Small molecules identified in beef spleen by LC-MS/MS

Spleen is a blood-filled lymphoid organ. A sample of beef spleen was extracted with ethanol and analysed by reverse-phase liquid chromatography with positive-mode tandem mass spectrometry. Compounds were named by matching fragment spectra to libraries.

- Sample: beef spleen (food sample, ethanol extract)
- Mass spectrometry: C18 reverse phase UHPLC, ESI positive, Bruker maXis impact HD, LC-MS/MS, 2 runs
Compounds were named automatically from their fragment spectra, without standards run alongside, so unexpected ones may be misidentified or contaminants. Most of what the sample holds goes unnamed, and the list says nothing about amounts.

- Glutamic acid [found in 2 of 2 runs]
- Glycerophosphocholine [found in 2 of 2 runs]
- Glycocholic acid [found in 2 of 2 runs]
- Glycodeoxycholic acid [found in 2 of 2 runs]
- Histidine [found in 2 of 2 runs]
- N6-Threonylcarbamoyladenosine [found in 2 of 2 runs]
- Tryptophan [found in 2 of 2 runs]
- Tyrosine [found in 2 of 2 runs]
- Tyrosyl-proline [found in 2 of 2 runs]
- Asp-Phe [found in 1 of 2 runs]
- Kynurenine [found in 1 of 2 runs]
- Methionine [found in 1 of 2 runs]
- Valylproline [found in 1 of 2 runs]

Glycine-conjugated bile acids were identified, most likely carried in the blood that fills the organ. N6-threonylcarbamoyladenosine is a modified nucleoside from transfer RNA. Kynurenine, a tryptophan breakdown product, was also matched.